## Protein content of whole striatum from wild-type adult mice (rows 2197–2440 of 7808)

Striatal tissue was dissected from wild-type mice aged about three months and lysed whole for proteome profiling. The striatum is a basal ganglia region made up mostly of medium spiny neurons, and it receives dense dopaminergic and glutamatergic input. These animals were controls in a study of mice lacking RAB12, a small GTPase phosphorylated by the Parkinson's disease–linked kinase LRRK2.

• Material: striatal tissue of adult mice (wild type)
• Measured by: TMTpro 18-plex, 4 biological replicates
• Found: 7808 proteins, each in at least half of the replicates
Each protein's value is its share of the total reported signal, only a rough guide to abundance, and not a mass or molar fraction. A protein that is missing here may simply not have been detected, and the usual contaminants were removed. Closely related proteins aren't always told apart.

| symbol | protein | abundance (ppm) |
| --- | --- | --- |
| Tmed9 | Transmembrane emp24 domain-containing protein 9 | 40 |
| Coro7 | Coronin-7 | 40 |
| Kctd8 | BTB/POZ domain-containing protein KCTD8 | 40 |
| Rmdn3 | Regulator of microtubule dynamics protein 3 | 40 |
| Suclg2 | Succinate--CoA ligase [GDP-forming] subunit beta, mitochondrial | 40 |
| Kdm4b | Lysine-specific demethylase 4B | 40 |
| U2af2 | Splicing factor U2AF 65 kDa subunit | 40 |
| Psmd9 | 26S proteasome non-ATPase regulatory subunit 9 | 40 |
| Ociad1 | OCIA domain-containing protein 1 | 40 |
| Osbpl2 | Oxysterol-binding protein-related protein 2 | 40 |
| Svop | Synaptic vesicle 2-related protein | 40 |
| Ggct | Gamma-glutamylcyclotransferase | 40 |
| Arhgef9 | Rho guanine nucleotide exchange factor 9 | 40 |
| Eif2ak2 | Interferon-induced, double-stranded RNA-activated protein kinase | 40 |
| Rab21 | Ras-related protein Rab-21 | 40 |
| Psmd4 | 26S proteasome non-ATPase regulatory subunit 4 | 40 |
| SIRP-beta | SIRP-beta B-type | 40 |
| Dnaja4 | DnaJ homolog subfamily A member 4 | 40 |
| Ppie | Peptidyl-prolyl cis-trans isomerase E | 40 |
| Sord | Sorbitol dehydrogenase | 40 |
| Dnajb1 | DnaJ homolog subfamily B member 1 | 40 |
| Prkcb |  | 40 |
| Psmd14 | 26S proteasome non-ATPase regulatory subunit 14 | 40 |
| Ggps1 | Geranylgeranyl pyrophosphate synthase | 40 |
| Tsg101 | Tumor susceptibility gene 101 protein | 39 |
| Armc10 | Armadillo repeat-containing protein 10 | 39 |
| Adrm1 | Proteasomal ubiquitin receptor ADRM1 | 39 |
| Lrrc47 | Leucine-rich repeat-containing protein 47 | 39 |
| Rpl18a | Large ribosomal subunit protein eL20 | 39 |
| Naa50 | N-alpha-acetyltransferase 50 | 39 |
| Prrt3 | Proline-rich transmembrane protein 3 | 39 |
| Glrx3 | Glutaredoxin-3 | 39 |
| Acadvl | Very long-chain specific acyl-CoA dehydrogenase, mitochondrial | 39 |
| Stk25 | Serine/threonine-protein kinase 25 | 39 |
| Bzw1 | eIF5-mimic protein 2 | 39 |
| Cnnm1 | Metal transporter CNNM1 | 39 |
| Unk | RING finger protein unkempt homolog | 39 |
| Timm10 | Mitochondrial import inner membrane translocase subunit Tim10 | 39 |
| Ndel1 | Nuclear distribution protein nudE-like 1 | 39 |
| Acsl3 | Fatty acid CoA ligase Acsl3 | 39 |
| Etl4 | Enhancer trap locus 4 | 39 |
| Myh7 | Myosin-7 | 39 |
| Impdh2 | Inosine-5'-monophosphate dehydrogenase 2 | 39 |
| Cnnm4 | Metal transporter CNNM4 | 39 |
| Reps1 | RalBP1-associated Eps domain-containing protein 1 | 39 |
| Rpl30 | Large ribosomal subunit protein eL30 | 39 |
| Dlgap4 | Disks large-associated protein 4 | 39 |
| Ddx19a | ATP-dependent RNA helicase DDX19A | 39 |
| Tomm22 | Mitochondrial import receptor subunit TOM22 homolog | 39 |
| Ccdc149 | Coiled-coil domain-containing 149 | 39 |
| Kctd12b | Potassium channel tetramerisation domain-containing 12b | 39 |
| Ap3b1 | AP-3 complex subunit beta-1 | 39 |
| Ptn | Pleiotrophin | 39 |
| Scn1b | Sodium channel regulatory subunit beta-1 | 39 |
| Ciita | MHC class II transactivator | 39 |
| Ttbk1 | Tau-tubulin kinase 1 | 39 |
| Pfdn1 | Prefoldin subunit 1 | 38 |
| Kcnq2 | Potassium voltage-gated channel subfamily KQT member 2 | 38 |
| Haus5 | HAUS augmin-like complex subunit 5 | 38 |
| Paip1 | Polyadenylate-binding protein-interacting protein 1 | 38 |
| Slc12a9 | Solute carrier family 12 member 9 | 38 |
| Q8C8T6 | Myosin phosphatase Rho-interacting protein | 38 |
| Zfyve9 | Zinc finger FYVE domain-containing protein | 38 |
| 4933427I04Rik | Uncharacterized protein | 38 |
| Chmp1b1 | Charged multivesicular body protein 1B1 | 38 |
| Pa2g4 | Proliferation-associated protein 2G4 | 38 |
| Klc4 | Kinesin light chain 4 | 38 |
| Ofd1 | Centriole and centriolar satellite protein OFD1 | 38 |
| Cntfr | Ciliary neurotrophic factor receptor subunit alpha | 38 |
| Pfdn6 | Prefoldin subunit 6 | 38 |
| Pex5l | PEX5-related protein | 38 |
| Tnc | Tenascin | 38 |
| Slc38a3 | Sodium-coupled neutral amino acid transporter 3 | 38 |
| Dars | Aspartyl-tRNA synthetase | 38 |
| Cdk17 | Cyclin-dependent kinase 17 | 38 |
| Btf3 | Transcription factor BTF3 | 38 |
| Pef1 | Peflin | 38 |
| Asap2 | Arf-GAP with SH3 domain, ANK repeat and PH domain-containing protein 2 | 38 |
| Fam171a1 | Family with sequence similarity 171, member A1 | 38 |
| Hars2 | Histidine--tRNA ligase, mitochondrial | 38 |
| Exoc5 | Exocyst complex component 5 | 37 |
| Slc9a1 | Sodium/hydrogen exchanger 1 | 37 |
| Rabgap1l | Rab GTPase-activating protein 1-like | 37 |
| Dhrs4 | Dehydrogenase/reductase SDR family member 4 | 37 |
| Chmp2a | Charged multivesicular body protein 2a | 37 |
| Eml1 | Echinoderm microtubule-associated protein-like 1 | 37 |
| Strn3 | Striatin-3 | 37 |
| Strip1 | Striatin-interacting protein 1 | 37 |
| Lrp1 | Prolow-density lipoprotein receptor-related protein 1 | 37 |
| Arhgdib | Rho GDP-dissociation inhibitor 2 | 37 |
| Nova2 | RNA-binding protein Nova-2 | 37 |
| Cul1 | Cullin-1 | 37 |
| Rangap1 | Ran GTPase-activating protein 1 | 37 |
| Erp44 | Endoplasmic reticulum resident protein 44 | 37 |
| Tbcd | Tubulin-specific chaperone D | 37 |
| Tmx2 | Thioredoxin-related transmembrane protein 2 | 37 |
| rim1 | Rim1delta83-105 | 37 |
| Psd4 | PH and SEC7 domain-containing protein 4 | 37 |
| Blvrb | Flavin reductase (NADPH) | 37 |
| Rab39b | Ras-related protein Rab-39B | 37 |
| Tars1 | Threonine--tRNA ligase 1, cytoplasmic | 37 |
| Smap2 | Stromal membrane-associated protein 2 | 37 |
| Gm49342 | Inosine phosphorylase | 37 |
| Fabp7 | Fatty acid-binding protein, brain | 37 |
| Chmp1b2 | Charged multivesicular body protein 1B2 | 37 |
| Gabbr1 | Gamma-aminobutyric acid type B receptor subunit 1 | 37 |
| Stn1 | CST complex subunit STN1 | 37 |
| Iqsec3 | IQ motif and SEC7 domain-containing protein 3 | 37 |
| Tjp2 | Tight junction protein ZO-2 | 37 |
| Adprh | ADP-ribosylhydrolase ARH1 | 37 |
| Tmem9b | Transmembrane protein 9B | 37 |
| Plppr3 | Phospholipid phosphatase-related protein type 3 | 37 |
| Nae1 | NEDD8-activating enzyme E1 regulatory subunit | 37 |
| Arhgap26 | Rho GTPase-activating protein 26 | 37 |
| Vps11 | Vacuolar protein sorting-associated protein 11 homolog | 37 |
| Fut8 | Alpha-(1,6)-fucosyltransferase | 37 |
| Gorasp2 | Golgi reassembly-stacking protein 2 | 37 |
| Sumo2 | Small ubiquitin-related modifier 2 | 37 |
| Cep170b | Centrosomal protein of 170 kDa protein B | 36 |
| Itgb1bp1 | Integrin beta-1-binding protein 1 | 36 |
| Nrxn2 | Neurexin-2 | 36 |
| Stmn3 | Stathmin-3 | 36 |
| Bri3bp | BRI3-binding protein | 36 |
| Tsfm | Elongation factor Ts, mitochondrial | 36 |
| Actr10 | Actin-related protein 10 | 36 |
| Acy1 | N-acyl-L-amino-acid amidohydrolase | 36 |
| Hectd4 | HECT domain E3 ubiquitin protein ligase 4 | 36 |
| Iscu | Iron-sulfur cluster assembly enzyme ISCU | 36 |
| Phrf1 | PHD and RING finger domain-containing protein 1 | 36 |
| Atp5k | ATP synthase subunit e, mitochondrial | 36 |
| Lrrc8a | Volume-regulated anion channel subunit LRRC8A | 36 |
| Hycc2 | Hyccin 2 | 36 |
| Ahnak | AHNAK nucleoprotein (desmoyokin) | 36 |
| Wwc2 | Protein WWC2 | 36 |
| Itsn2 | Intersectin-2 | 36 |
| Rgs9 | Regulator of G-protein signaling 9 | 36 |
| Rpl31 | Large ribosomal subunit protein eL31 | 36 |
| uc008dlk.2 | Dlgap1 (from geneSymbol) | 36 |
| Uba6 | Ubiquitin-like modifier-activating enzyme 6 | 36 |
| Fermt2 | Fermitin family homolog 2 | 36 |
| Naa25 | N-alpha-acetyltransferase 25, NatB auxiliary subunit | 36 |
| Slc16a1 | Monocarboxylate transporter 1 | 36 |
| Hsd17b4 | Peroxisomal multifunctional enzyme type 2 | 36 |
| Kcnd3 | A-type voltage-gated potassium channel KCND3 | 36 |
| Ppm1h | Protein phosphatase 1H | 36 |
| Cep170 | Centrosomal protein of 170 kDa | 36 |
| Ache | Acetylcholinesterase | 36 |
| Acap2 | Arf-GAP with coiled-coil, ANK repeat and PH domain-containing protein 2 | 36 |
| Ppif |  | 36 |
| Rpl8 | Large ribosomal subunit protein uL2 | 36 |
| Hint3 | Adenosine 5'-monophosphoramidase HINT3 | 35 |
| Nlgn1 | Neuroligin-1 | 35 |
| Sipa1l1 | Signal-induced proliferation-associated 1-like protein 1 | 35 |
| Ptges2 | Prostaglandin E synthase 2 | 35 |
| Rras | Ras-related protein R-Ras | 35 |
| Mtor | Serine/threonine-protein kinase mTOR | 35 |
| Pakap | Paralemmin A kinase anchor protein | 35 |
| Wnk1 | Serine/threonine-protein kinase WNK1 | 35 |
| Eif4g3 | Eukaryotic translation initiation factor 4 gamma 3 | 35 |
| Slc25a46 | Mitochondrial outer membrane protein SLC25A46 | 35 |
| Kif1c | Kinesin-like protein KIF1C | 35 |
| Dock9 | Dedicator of cytokinesis protein 9 | 35 |
| Pycr3 | Pyrroline-5-carboxylate reductase 3 | 35 |
| Tceal5 | Transcription elongation factor A protein-like 5 | 35 |
| Kcnd1 | A-type voltage-gated potassium channel KCND1 | 35 |
| Dlgap1 | Disks large-associated protein 1 | 35 |
| Plppr4 | Phospholipid phosphatase-related protein type 4 | 35 |
| Ppp1r21 | Protein phosphatase 1 regulatory subunit 21 | 35 |
| Copb2 | Coatomer subunit beta' | 35 |
| Rpl27a | Large ribosomal subunit protein uL15 | 35 |
| Kcnd2 | A-type voltage-gated potassium channel KCND2 | 35 |
| Fmnl2 | Formin-like protein 2 | 35 |
| Xkr4 | XK-related protein 4 | 35 |
| Chp1 | Calcineurin B homologous protein 1 | 35 |
| Ptp4a2 | Protein tyrosine phosphatase type IVA 2 | 35 |
| Dbt | Lipoamide acyltransferase component of branched-chain alpha-keto acid dehydrogenase complex, mitochondrial | 35 |
| Slc39a7 | Zinc transporter SLC39A7 | 35 |
| Tceal3 | Transcription elongation factor A protein-like 3 | 35 |
| Mfn1 | Mitofusin-1 | 35 |
| Aldh4a1 | Delta-1-pyrroline-5-carboxylate dehydrogenase, mitochondrial | 35 |
| Wnk3 | Serine/threonine-protein kinase WNK3 | 35 |
| Exoc1 | Exocyst complex component 1 | 34 |
| Caskin2 | Caskin-2 | 34 |
| Tmed2 | Transmembrane emp24 domain-containing protein 2 | 34 |
| Eif3d | Eukaryotic translation initiation factor 3 subunit D | 34 |
| Ca14 | Carbonic anhydrase 14 | 34 |
| Ubfd1 | Ubiquitin domain-containing protein UBFD1 | 34 |
| Rgs14 | Regulator of G-protein signaling 14 | 34 |
| Bles03 | UPF0696 protein C11orf68 homolog | 34 |
| Epha4 | Ephrin type-A receptor 4 | 34 |
| Grpel1 | GrpE protein homolog 1, mitochondrial | 34 |
| Cbarp | Voltage-dependent calcium channel beta subunit-associated regulatory protein | 34 |
| Pdk2 | [Pyruvate dehydrogenase (acetyl-transferring)] kinase isozyme 2, mitochondrial | 34 |
| Snrpa | U1 small nuclear ribonucleoprotein A | 34 |
| Rapgef2 | Cyclic nucleotide ras GEF | 34 |
| Ahi1 | Jouberin | 34 |
| Ruvbl2 | RuvB-like 2 | 34 |
| Gcdh | Glutaryl-CoA dehydrogenase, mitochondrial | 34 |
| Safb | Scaffold attachment factor B1 | 34 |
| Dtna | Dystrobrevin alpha | 34 |
| Reep2 | Receptor expression-enhancing protein 2 | 34 |
| Sf3b3 | Splicing factor 3B subunit 3 | 34 |
| Czib | CXXC motif containing zinc binding protein | 34 |
| Eif1ax | Eukaryotic translation initiation factor 1A, X-chromosomal | 34 |
| Dapk3 | Death-associated protein kinase 3 | 34 |
| Magi2 | Membrane-associated guanylate kinase, WW and PDZ domain-containing protein 2 | 34 |
| Synj2bp | Synaptojanin-2-binding protein | 34 |
| Ipo9 | Importin-9 | 34 |
| Bltp3b | Bridge-like lipid transfer protein family member 3B | 34 |
| Bcl2l13 | Bcl-2-like protein 13 | 34 |
| Gaa | Lysosomal alpha-glucosidase | 34 |
| Chrm4 | Muscarinic acetylcholine receptor M4 | 34 |
| Bcs1l | Mitochondrial chaperone BCS1 | 34 |
| Thnsl1 | Threonine synthase-like 1 | 34 |
| Tjp1 | Tight junction protein ZO-1 | 34 |
| Mtx3 | Metaxin | 34 |
| Pfdn5 | Prefoldin subunit 5 | 34 |
| Pde8b | Phosphodiesterase | 34 |
| Kcna4 | Potassium voltage-gated channel subfamily A member 4 | 34 |
| Q3UFD0 | Cytochrome c oxidase assembly protein COX16 homolog, mitochondrial | 34 |
| Sorcs2 | VPS10 domain-containing receptor SorCS2 | 34 |
| Eif3c | Eukaryotic translation initiation factor 3 subunit C | 33 |
| Eif1a | Eukaryotic translation initiation factor 1A | 33 |
| Camkk2 | Calcium/calmodulin-dependent protein kinase kinase 2 | 33 |
| Pkn1 | Serine/threonine-protein kinase N1 | 33 |
| Ptp4a1 | Protein tyrosine phosphatase type IVA 1 | 33 |
| Gtf3c4 | General transcription factor 3C polypeptide 4 | 33 |
| Dguok | Deoxyguanosine kinase, mitochondrial | 33 |
| Slc6a7 | Sodium-dependent proline transporter | 33 |
| Eri3 | ERI1 exoribonuclease 3 | 33 |
| Pbp2 | Phosphatidylethanolamine-binding protein 2 | 33 |
| Fsd1 | Fibronectin type III and SPRY domain-containing protein 1 | 33 |
| Guk1 | Guanylate kinase | 33 |
| Cul9 | Cullin-9 | 33 |
| Mpp3 | MAGUK p55 subfamily member 3 | 33 |
| Prkcq | Protein kinase C theta type | 33 |
| Prxl2b | Prostamide/prostaglandin F synthase | 33 |
| Otud6b | Deubiquitinase OTUD6B | 33 |
| Ppp1r2 | Protein phosphatase inhibitor 2 | 33 |
| Chl1 | Neural cell adhesion molecule L1-like protein | 33 |
| Arhgef12 | Rho guanine nucleotide exchange factor 12 | 33 |
| Pmm1 | Phosphomannomutase 1 | 33 |
| Plxnb2 | Plexin-B2 | 33 |
| Sgta | Small glutamine-rich tetratricopeptide repeat-containing protein alpha | 33 |